**hisQ Histidine/lysine/arginine/ornithine transport system permease protein HisQ in Escherichia coli [P52094]**

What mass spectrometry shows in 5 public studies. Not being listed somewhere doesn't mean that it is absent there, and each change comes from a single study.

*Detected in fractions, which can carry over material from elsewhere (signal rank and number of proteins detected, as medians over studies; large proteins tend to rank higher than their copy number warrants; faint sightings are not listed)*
cultured cells, protein aggregates  #500 of 2400 (1 study)

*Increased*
hfq deletion vs wild type, in Escherichia coli K-12 MG1655 cells grown in Gutnick minimal medium and nitrogen-starved for 24 h: 1.5× (n=3)

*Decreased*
editing-deficient IleRS vs wild-type IleRS, both with clpB deletion and norvaline added, in Escherichia coli K-12 cells: 1.5× (n=4)
lon E240K suppressor vs rnpA49 parent, both at 30 C, in Escherichia coli K-12 MG1655 cultures: 1.6× (n=2)
glucose plus casamino acids vs glucose only, wild type, in Escherichia coli BW25113 cells grown in M9 minimal medium: quantified only in WT glucose (n=3)
Resc4 expression vs natural metC expression, in soluble fraction of E. coli delta metC cells grown in minimal medium to stationary phase: 2.2× (n=3)